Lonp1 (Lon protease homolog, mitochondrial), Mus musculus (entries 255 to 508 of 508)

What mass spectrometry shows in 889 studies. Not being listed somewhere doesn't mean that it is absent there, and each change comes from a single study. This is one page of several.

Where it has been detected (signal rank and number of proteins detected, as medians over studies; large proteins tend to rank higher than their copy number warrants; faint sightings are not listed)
- olfactory bulb  rank 1000 of 3600 (3 studies, 480 to 1000)
- pelvis  rank 1300 of 6100 (1 study)
- forebrain excitatory neurons  rank 1200 of 4700 (1 study)
- tenocytes  rank 1300 of 6200 (1 study)
- femur  rank 1300 of 6200 (1 study)
- Hoxb8-FL cells  rank 870 of 2600 (1 study)
- naive CD8+ T cells  rank 1200 of 4700 (2 studies, 810 to 1600)
- subcutaneous white adipose tissue  rank 1400 of 6100 (3 studies, 920 to 1500)
- lung  rank 1200 of 5000 (21 studies, middle half 900 to 1500)
- forearm bone  rank 1400 of 6400 (1 study)
- cortical GFP-negative cells  rank 1100 of 3900 (2 studies, 1000 to 1200)
- dentate gyrus  rank 1100 of 3800 (2 studies, 710 to 1500)
- neocortex  rank 1300 of 5100 (1 study)
- macrophages  rank 1300 of 5500 (2 studies, 940 to 1700)
- nucleus accumbens  rank 730 of 1700 (4 studies, 550 to 1000)
- kidney cortex  rank 750 of 1800 (1 study)
- microglia  rank 1300 of 5600 (10 studies, middle half 1000 to 1700)
- peritoneal mast cells  rank 1200 of 4700 (1 study)
- peritoneal exudate cells  rank 1200 of 4700 (1 study)
- bone marrow-derived dendritic cells  rank 960 of 2900 (2 studies, 710 to 1200)
- inhibitory forebrain neurons  rank 1100 of 3800 (1 study)
- midbrain  rank 1300 of 5100 (1 study)
- hypothalamus  rank 1200 of 3900 (9 studies, middle half 760 to 1500)
- dorsal root ganglion  rank 1700 of 7900 (3 studies, 570 to 1700)
- colon secretory progenitor cells  rank 650 of 1100 (1 study)
- ventral mesencephalon  rank 740 of 1500 (1 study)
- paw skin  rank 1600 of 6900 (2 studies, 1600 to 1700)
- pre-B cells  rank 1100 of 3000 (2 studies, 850 to 1300)
- hippocampal CA pyramidal cell layer  rank 1200 of 3800 (1 study)
- bone marrow  rank 1300 of 4400 (4 studies, 820 to 1700)
- tail tendon  rank 950 of 2300 (1 study)
- cardiac endothelial cells  rank 910 of 2100 (1 study)
- hepatocellular carcinoma tumor  rank 660 of 1100 (1 study)
- dorsal root ganglion macrophages  rank 850 of 1900 (1 study)
- peritoneal macrophages  rank 1600 of 6800 (1 study)
- aorta  rank 1300 of 4000 (4 studies, 920 to 2100)
- tendon  rank 1100 of 3000 (2 studies, 940 to 1300)
- trachea  rank 720 of 1300 (1 study)
- intestinal villus  rank 660 of 1000 (1 study)
- Hepa 1-6 cells  rank 1600 of 6100 (2 studies, 770 to 2400)
- retina  rank 1300 of 3800 (14 studies, middle half 870 to 1600)
- RAW264.7 cells (Mus musculus with Streptococcus suis)  rank 1100 of 2800 (1 study)
- MPC3 cells  rank 1100 of 2500 (1 study)
- marginal zone B cells  rank 1500 of 4900 (1 study)
- aortic root  rank 1100 of 2400 (1 study)
- splenic marginal zone B cells  rank 1500 of 4900 (1 study)
- calvarial osteoblasts  rank 1500 of 4800 (1 study)
- LSK hematopoietic stem and progenitor cells  rank 860 of 1500 (1 study)
- lung neutrophils  rank 1400 of 4000 (2 studies, 1200 to 1500)
- sciatic nerve  rank 1800 of 6400 (5 studies, 950 to 2200)
- monocytic MDSCs  rank 960 of 1900 (1 study)
- blood basophils  rank 1300 of 3700 (1 study)
- round spermatids  rank 1800 of 6100 (2 studies, 1000 to 2500)
- calvaria  rank 1500 of 4600 (1 study)
- bone marrow neutrophils  rank 1400 of 4000 (3 studies, 1400 to 1700)
- dentate gyrus granule cell layer  rank 1400 of 3700 (1 study)
- superior mesenteric artery  rank 1200 of 2400 (1 study)
- spinal cord  rank 1400 of 3300 (5 studies, 610 to 1600)
- Pfa1 embryonic fibroblasts  rank 1000 of 1900 (1 study)
- caudate putamen  rank 920 of 1500 (1 study)
- medial forebrain bundle  rank 940 of 1500 (1 study)
- brainstem  rank 1400 of 3300 (1 study)
- mast cells  rank 2000 of 6600 (1 study)
- kidney abscess (Mus musculus with Staphylococcus aureus)  rank 1200 of 2100 (1 study)
- motor cortex  rank 1200 of 2100 (1 study)
- blood myeloid cells  rank 2000 of 6000 (1 study)
- lens  rank 1500 of 3100 (2 studies, 1200 to 1800)
- prostate  rank 1500 of 3100 (2 studies)
- bone marrow inflammatory monocytes  rank 2300 of 6700 (1 study)
- Paneth cells  rank 1900 of 4600 (1 study)
- Paneth cells (Mus musculus with Salmonella enterica)  rank 1900 of 4600 (1 study)
- bone marrow-derived macrophages (Mus musculus with Mycobacterium avium)  rank 1400 of 2100 (1 study)
- back skin dermis  rank 1300 of 1900 (1 study)
- ear dermis  rank 1300 of 2000 (1 study)
- skin  rank 1600 of 2700 (3 studies, 1000 to 1600)
- spleen T cells  rank 1800 of 3300 (1 study)
- nucleus pulposus  rank 2400 of 4300 (1 study)
- mammary xenograft tumor (Homo sapiens with Mus musculus)  rank 4100 of 8100 (1 study)
- hippocampal graft (Homo sapiens with Mus musculus)  rank 4200 of 7600 (1 study)

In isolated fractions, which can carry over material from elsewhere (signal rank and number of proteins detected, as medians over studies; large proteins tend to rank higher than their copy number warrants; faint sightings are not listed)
- brown adipocytes, mitochondria  rank 46 of 3200 (1 study)
- hippocampus, autophagic vesicles  rank 75 of 1800 (1 study)
- heart left ventricle, soluble fraction  rank 150 of 3800 (1 study)
- gastrocnemius muscle, soluble fraction  rank 180 of 4300 (1 study)
- embryonic fibroblasts, membranes  rank 170 of 3700 (1 study)
- brown adipose tissue, mitochondria  rank 99 of 1100 (7 studies, 84 to 160)
- kidney tubular epithelial cells, mitochondria  rank 110 of 1400 (1 study)
- cerebral cortex, synaptosomes  rank 270 of 6400 (2 studies, 210 to 330)
- kidney, extracted fraction  rank 170 of 2300 (1 study)
- liver, cytoplasm  rank 300 of 6600 (1 study)
- skeletal muscle, cytosol  rank 140 of 1500 (1 study)
- hepatic stellate cells, membranes  rank 240 of 3900 (1 study)
- primary myoblasts, cytoplasm  rank 240 of 3800 (1 study)
- bone marrow, membranes  rank 370 of 8500 (1 study)
- primary hepatocytes, insoluble fraction  rank 190 of 2200 (1 study)
- kidney, mitochondria  rank 140 of 1100 (2 studies, 130 to 140)
- liver, mitochondria  rank 160 of 1600 (9 studies, middle half 140 to 270)
- liver, extracellular matrix  rank 220 of 2800 (1 study)
- GT1-7 cells, mitochondria  rank 250 of 3400 (1 study)
- skeletal muscle, mitochondria  rank 120 of 800 (2 studies)
- heart, mitochondria  rank 140 of 890 (11 studies, middle half 130 to 160)
- heart, membranes  rank 300 of 3800 (2 studies, 250 to 340)
- mesothelial cells, membranes  rank 380 of 6000 (1 study)
- small intestinal epithelial cells, membranes  rank 400 of 6400 (1 study)
- cerebral cortex, synaptoneurosomes  rank 370 of 5500 (2 studies, 340 to 400)
- brain, mitochondria  rank 260 of 2400 (3 studies, 200 to 300)
- heart, decellularized extracellular matrix  rank 270 of 2600 (1 study)
- GT1-7 cells, light organelle pellet  rank 340 of 3500 (1 study)
- striatum, synaptic mitochondria  rank 190 of 1000 (1 study)
- intestinal organoids, mitochondria  rank 310 of 2700 (1 study)
- striatum, synaptosomes  rank 520 of 7800 (1 study)
- liver, nuclear extract  rank 500 of 6500 (1 study)
- brain, membranes  rank 400 of 3900 (3 studies, 260 to 680)
- hippocampus, FACS-sorted mossy fiber synaptosomes  rank 320 of 2400 (1 study)
- retina, membranes  rank 450 of 4200 (1 study)
- synaptosomes  rank 340 of 2300 (2 studies, 290 to 380)
- hippocampus, cytosol  rank 630 of 7800 (1 study)
- pancreas, soluble fraction  rank 460 of 4000 (1 study)
- kidney, nuclear extract  rank 640 of 7200 (1 study)
- hippocampus, synaptosomes  rank 480 of 3900 (6 studies, 190 to 780)
- urinary bladder, integral membranes  rank 340 of 1800 (1 study)
- striatum, synaptic membranes  rank 450 of 3000 (1 study)
- prefrontal cortex, synaptic membranes  rank 460 of 3100 (1 study)
- skeletal muscle, integral membranes  rank 280 of 1100 (1 study)
- retina photoreceptor segments, photoreceptor segments  rank 470 of 3000 (1 study)
- cerebral cortex, cytosol  rank 800 of 8200 (1 study)
- brain endothelial cells, extracellular vesicles  rank 630 of 4900 (1 study)
- neocortex, 80S ribosomes  rank 460 of 2200 (1 study)
- Neuro-2a cells, soluble fraction  rank 340 of 1300 (1 study)
- liver, membranes  rank 590 of 3500 (1 study)
- brain, synaptoneurosomes  rank 650 of 4300 (1 study)
- hippocampus, P2 membrane fraction  rank 550 of 2900 (1 study)
- inferior colliculus, synaptosome-enriched P2 fraction  rank 700 of 4700 (1 study)
- hippocampus, synaptic membranes  rank 560 of 2900 (1 study)
- frontal cortex, synaptosomes  rank 570 of 3000 (1 study)
- embryonic stem cells, nuclear extract  rank 630 of 3200 (2 studies, 510 to 740)
- cerebellum, synaptic membranes  rank 620 of 3000 (1 study)
- forebrain, integral membranes  rank 520 of 1900 (1 study)
- C2C12 cells, cytoplasm  rank 980 of 6900 (1 study)
- brain, synaptic vesicles  rank 660 of 3100 (1 study)
- brain, synaptosomes  rank 510 of 1800 (1 study)
- skeletal muscle, soluble fraction  rank 690 of 3100 (1 study)
- cortical neuron soma, soma  rank 950 of 5800 (1 study)
- striatum synaptosomes, synaptosomes  rank 630 of 2500 (1 study)
- brain and spinal cord, myelin  rank 850 of 4400 (1 study)
- lung, nuclear extract  rank 1100 of 7400 (1 study)
- iKras PDAC cells, OOPS organic phase  rank 680 of 2600 (1 study)
- embryonic stem cells, nucleus  rank 1000 of 5400 (2 studies, 970 to 1100)
- embryonic stem cells, cytosol  rank 830 of 3300 (1 study)
- liver, nucleus  rank 810 of 2800 (1 study)
- E0771 LM2 cells, plasma membrane  rank 940 of 3300 (1 study)
- pluripotent stem cells, chromatin  rank 1300 of 5600 (1 study)
- cortical neuron neurites, neurites  rank 1200 of 4500 (1 study)
- gonadal white adipocytes, culture medium  rank 1400 of 6900 (1 study)
- stem cells, chromatin  rank 1200 of 4300 (1 study)
- brain microvessels, microvascular fragments  rank 1800 of 9100 (1 study)
- embryonic stem cells, chromatin  rank 1500 of 6100 (2 studies, 1200 to 1800)

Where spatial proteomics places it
- mitochondrion  cortical neurons, primary neurons, liver, E14TG2a cells, RAW264.7 cells

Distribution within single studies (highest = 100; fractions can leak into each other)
- left ventricle 100, right ventricle 90, left atrium 48, right atrium 45
- liver 100, kidney 92, brain 55
- kidney 100, lung 20, spleen 7, thymus 5
- BV-2 cells 100, cultured microglia 50, microglia 24
- kidney 100, liver 99, brain 45
- heart 100, liver 87, kidney 84, stomach 60, down to spleen 25
- fractions of 4T1 cells: blebbisomes 100, motile vesicles 41, 2800 g pellet 30, large extracellular vesicles 15, down to small extracellular vesicles 1

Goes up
- splenic CD23+ B cells from mice, purified and stimulated in vitro | TLR9 ligand added vs none, in wild-type B cells stimulated with anti-IgM and anti-CD40 | 1.8× (n=4)
- splenic CD23+ B cells from mice, purified and stimulated in vitro | TLR9 ligand added vs none, in Rock1 knockout B cells stimulated with anti-IgM and anti-CD40 | 1.9× (n=4)
- single pre-implantation mouse embryos | FOXO inhibitor vs none, both under mTOR inhibitor for 5 days | 1.6× (n=4)
- brain of C57BL/6J mice | 4 weeks vs 1 week of age | 1.8× (n=9)
- brown adipose tissue of adult mice | germline Ucp1 knockout vs wild type | 1.7× (n=8)
- mouse embryonic fibroblasts and early iPSC colonies during reprogramming with Yamanaka factors | CYLD-deficient vs wild-type, day 3 of reprogramming | 1.7× (n=3)
- mouse embryonic fibroblasts and early iPSC colonies during reprogramming with Yamanaka factors | CYLD-deficient vs wild-type, day 4 of reprogramming | 1.6× (n=3)
- mouse E14Tg2a embryonic stem cells | CHIR99021 only (PD0325901 withdrawn) for 3 days vs 2iL | 1.6× (n=3)
- mouse EPP2 pancreatic cancer cells with doxycycline-induced Cas9 | Elp3 knockout vs control, both DMSO | 1.6× (n=5)
- mouse EPP2 pancreatic cancer cells with doxycycline-induced Cas9 | Ctu1 knockout vs control, both with 50 nM rapamycin | 1.9× (n=5)
- mouse EPP2 pancreatic cancer cells with doxycycline-induced Cas9 | Elp3 knockout vs control, both with 50 nM rapamycin | 2.1× (n=5)
- gastrocnemius muscle of adult male mice | COX10 knockout vs wild type | 2.8× (n=3)
- heart mitochondria isolated from 17-week-old mice | Clpp knockout vs wild type | 1.6× (n=3)
- ultrapure mitochondria isolated from hearts of 11-week-old mice | Ssbp1 knockout vs control | 3.6× (n=5)
- ultrapure mitochondria isolated from hearts of 17-week-old mice | Ssbp1 knockout vs control | 4.9× (n=5)
- heart tissue of mice | heterozygous Chchd10 mutant knock-in vs wild type | 2.4× (n=4)
- heart of young mice | cardiac-specific Cox10 knockout vs wild type | 2.1× (n=5)
- Percoll-purified mitochondria from hearts of mice | Polrmt knockout vs control | 4× (n=9)
- Percoll-purified mitochondria from hearts of mice | Tfam knockout vs control | 4.8× (n=2)
- Percoll-purified mitochondria from hearts of mice | Mterf4 knockout vs control | 5.3× (n=4)
- Percoll-purified mitochondria from hearts of mice | Lrpprc knockout vs control | 3.9× (n=3); this study has 2 more such comparisons
- heart tissue of mice | Barth syndrome model vs wild type, both given solvent | 5.1× (n=3)
- hearts of mice | Rbm20-R636Q homozygous (DCM) vs wild type, both given PBS | 1.4× (n=4)
- NP-40 soluble fraction of left ventricles of 14-17 week old mice | Rbm20 R636Q knock-in vs wild type | 1.4× (n=6)
- left ventricular heart tissue of mice with cardiomyocyte-selective Rhot1/2 deletion or controls | cardiomyocyte Rhot1/2 knockout vs control, at 4 weeks of age | 1.4× (n=6)
- J774.2 mouse macrophage cells | Mycobacterium tuberculosis infection (MOI 5, 24 h) vs uninfected | 1.8× (n=3)
- kidney of C57BL/6J mice | 4 weeks vs 1 week of age | 2.3× (n=10)
- Slc33a1 knockout KPK mouse lung cancer cells | Slc33a1 knockout with empty vector vs Slc33a1 cDNA add-back | 1.6× (n=3)
- liver tissue of adult male C57BL/6N mice on a high-fat diet | IMT vs vehicle, both on a high-fat diet | 1.6× (n=3)
- cultured primary mouse mast cells | IL-4 vs untreated | 2× (n=4)
- cultured primary mouse mast cells | IgE and IL-4 vs untreated | 1.7× (n=4)
- cultured primary mouse mast cells | IL-4 and IL-33 vs untreated | 2.1× (n=4)
- cultured primary mouse mast cells | IgE, IL-4 and IL-33 vs untreated | 2.2× (n=4)
- mouse embryonic fibroblast (MEF) cells | osmotic stress (sucrose 450 mosm/L, 24 h) vs control medium, both mock transfected | 2× (n=5)
- mouse embryonic fibroblast (MEF) cells | osmotic stress (sucrose 450 mosm/L, 24 h) vs control medium, both Bpgm knockdown | 1.8× (n=5)
- primary hepatocytes isolated from liver of adult male C57BL/6NTac mice and 2D-cultured vs liver of adult male C57BL/6NTac mice | 24 h 2D culture of primary hepatocytes vs whole liver | 2.3× (n=8)
- YFP-high sorted Purkinje neurons of mice | Mfn2 knockout vs control, at 8 weeks | 2.2× (n=3)
- phagosomes isolated from RAW264.7 mouse macrophages | IFN-γ activation vs resting | 2.9× (n=3)
- sorted blood reticulocytes of mice | Ube2h conditional knockout (Vav1-Cre) vs wild type | 1.3× (n=3)
- subcutaneous white adipose tissue of male C57BL/6J mice | cold (5 °C) vs thermoneutral (30 °C), 3 weeks | 3× (n=5)
- testis of 11-month-old male mice | human aromatase overexpression (AROM+) vs wild type | 1.8× (n=3)
- testes of adult mice | Mov10l1 conditional knockout vs littermate control | 1.5× (n=5)
- testis of six-week-old male C57 mice | NHWD870 (4 mg/kg, 3 weeks) vs untreated | 1.4× (n=3)
- white adipose tissue of mice | 5% protein vs 20% protein diet, both high-carbohydrate, wild type | 1.8× (n=4)

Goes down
- membrane fraction of bone marrow cells from INR leukemic mice co-cultured with bone marrow endothelial cells | Compound 27 Elovl1 inhibitor (7 days) vs vehicle | 2× (n=3)
- activated CD8+ T cells from mice | NAE1 knockout vs wild type | 2× (n=4)
- EpCAM+ colonic epithelial cells sorted from distal colon of C57BL/6 mice | wild-type C. rodentium-attached cells (6 dpi) vs uninfected | 1.3× (n=3)
- in vitro activated cytotoxic T lymphocytes from mouse, maintained in IL-2 | Usp30 knockout vs wild type, both restimulated with anti-CD3 for 4.5 h plus cycloheximide | 4× (n=4)
- immortalized mouse embryonic fibroblasts | Lonp1 siRNA knockdown (48 h) vs non-targeting siRNA | quantified only in control (n=3)
- immortalized mouse embryonic fibroblasts | Clpp knockout plus Lonp1 knockdown vs control | quantified only in control (n=3)
- immortalized mouse embryonic fibroblasts | Lonp1 siRNA knockdown vs non-targeting siRNA, both in Clpp knockout cells | quantified only in CLPP KO (n=3)
- medium conditioned for 24 h by gonadal white adipose tissue adipocytes from high-fat-diet-fed mice | medium from Atg7 knockout adipocytes vs medium from wild type adipocytes, both on high-fat diet | 2× (n=4)
- immortalized bone-marrow-derived macrophages from mice | Pam3CSK4 priming then transfected Kdo2-lipid A vs untreated | 1.7× (n=3)
- immortalized bone-marrow-derived macrophages from mice | Pam3CSK4 priming then transfected lipid IVa vs untreated | 3.4× (n=3)
- kidney of adult mice | unilateral ureteral obstruction vs sham operation | 4× (n=5)
- liver of BALB/c nude mice | SEKI melanoma xenograft cachexia vs tumour-free controls, females | 1.5× (n=2)
- liver of BALB/c nude mice | SEKI melanoma xenograft cachexia vs tumour-free controls, males | 1.4× (n=2)
- liver of mice | liver-specific Lonp1 knockout vs wild type | 9.7× (n=3)
- mouse MBEC4 brain microvascular endothelial cells | low arginine vs normal arginine medium, both with DMSO | 1.5× (n=3)
- mouse MBEC4 brain microvascular endothelial cells | GCN2iB vs DMSO, in normal arginine medium | 1.9× (n=3)
- mouse NIH-3T3 fibroblasts | valinomycin vs vehicle | 1.9× (n=3)
- NIH3T3 mouse fibroblast stable clones expressing human Erk1 | Erk1 R84H vs wild-type Erk1, day 1 | 1.7× (n=3)

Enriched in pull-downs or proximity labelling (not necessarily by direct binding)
- APEX2 proximity-labelling streptavidin pull-downs from mouse C2C12 myoblasts | Twinkle-APEX2 vs empty vector | quantified only in Twinkle-APEX2 (n=3)
- APEX2 proximity-labelling streptavidin pull-downs from mouse C2C12 myoblasts | Twinkle-K320E-APEX2 vs empty vector | quantified only in K320E-APEX2 (n=3)
- anti-FLAG pull-downs from Atg7 knockout mouse embryonic fibroblasts | ATG7(1) pull-down vs empty vector pull-down | 3× (n=3)
- anti-FLAG pull-downs from Atg7 knockout mouse embryonic fibroblasts | ATG7(2) pull-down vs empty vector pull-down | 2.2× (n=3)
- GST pull-downs from nuclear extracts of livers of adult male C57BL/6N mice | GST-Zfp697 pull-down vs GST alone | quantified only in GST-Zfp697 (n=3)
- antibody-guided proximity-labeling pull-downs from mouse RAW264.7 macrophage cells | SSBP1 antibody vs PABPC1 antibody | 3.1× (n=3)
- streptavidin pull-downs of biotinylated proteins from mouse RAW264.7 macrophage cells expressing TurboID | TurboID-TTP pull-down vs TurboID alone, both after epoxomicin for 4 h | 2× (n=3)

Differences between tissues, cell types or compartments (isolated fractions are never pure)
- Mus musculus 4T1 cells | big EVs vs small EVs | quantified only in big EVs (n=3)
- extracellular vesicles from mouse 4T1 breast cancer cells | MoVes vs small EVs | 41× higher (n=3)
- extracellular vesicles from mouse 4T1 breast cancer cells | MoVes vs large EVs | 2.4× higher (n=3)
- Mus musculus | secretory progenitors and deep crypt secretory cells vs stem cells | 1.7× lower (n=3)
- Mus musculus | dorsal spinal cord vs dorsal root ganglia | 1.5× higher (n=6)
- Mus musculus | kidney vs brain | 1.6× higher (n=2)
- Mus musculus | kidney vs brain | 2.2× higher (n=2)
- heart tissue of mice | left atrium vs left ventricle | 1.9× lower (n=3)
- Mus musculus | liver vs brain | 1.8× higher (n=2)
- Mus musculus liver | pericentric heterochromatin vs whole nuclei, liver | quantified only in liver nuclei (n=3)
- Mus musculus | liver vs brain | 2.2× higher (n=2)
- Mus musculus | lung vs kidney | 5.5× lower (n=3)
- Mus musculus nuclear extract | lung vs liver, ZT7 | 1.5× lower (n=3)
- Mus musculus nuclear extract | lung vs liver, ZT10 | 3.3× lower (n=3)
- Mus musculus | outer nuclear layer vs photoreceptor segments, in control mice | 5.8× lower (n=6)
- heart tissue of mice | right atrium vs right ventricle | 2× lower (n=3)
- Mus musculus | epithelial cell-enriched fraction vs whole jejunum tissue | 1.6× higher (n=9)
- Mus musculus T-cell blasts | TIS vs parental cell lysate | 78× lower (n=3)
- Mus musculus T-cell blasts | exosomes vs parental cell lysate | 4.6× lower (n=3)
- Mus musculus T-cell blasts | TIS vs parental cell lysate | 10× lower (n=3)
- Mus musculus T-cell blasts | exosomes vs parental cell lysate | 37× lower (n=3)